Staphylococcus aureus Putative long chain fatty acid-CoA ligase VraA (SAOUHSC_01846) [Q2G294]

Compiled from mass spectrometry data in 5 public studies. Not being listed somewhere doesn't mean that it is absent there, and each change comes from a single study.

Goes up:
* A549 cell infection environment vs TSB medium, in ciprofloxacin-resistant Staphylococcus aureus (strain NCTC 8325 background): quantified only in Cip-R A549 (n=3)
* monensin-resistant mutant 3 vs susceptible parent strain, in Staphylococcus aureus USA300 JE2 strains grown in Mueller-Hinton broth: 1.4× (n=2)
* 3.13 µM I16 vs DMSO, exponential phase, in Staphylococcus aureus NCTC 8325 cultures in exponential growth phase: 1.5× (n=3)

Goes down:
* A549 cell infection environment vs TSB medium, in ciprofloxacin-sensitive Staphylococcus aureus (strain NCTC 8325 background): 3.9× (n=3)
* ciprofloxacin-resistant vs ciprofloxacin-sensitive strain, both in TSB medium, in ciprofloxacin-resistant Staphylococcus aureus (strain NCTC 8325 background) vs ciprofloxacin-sensitive Staphylococcus aureus (strain NCTC 8325 background): quantified only in Sen TSB (n=3)
* 3.13 µM I16 vs DMSO, stationary phase, in Staphylococcus aureus NCTC 8325 cultures in stationary growth phase: 1.9× (n=3)
* TiO2 nanotube surface vs plain 3D-printed titanium surface, in Staphylococcus aureus NCTC 8325 bacteria adhered to 3D-printed Ti-6Al-4V ELI surfaces for 8 h: 5.4× (n=3)

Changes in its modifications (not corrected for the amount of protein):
* S310 phosphorylation (Q2G294): acidic pH 5.5 vs pH 7.4, wild type, in Staphylococcus aureus NCTC 8325 cells: 2.8× higher (n=4)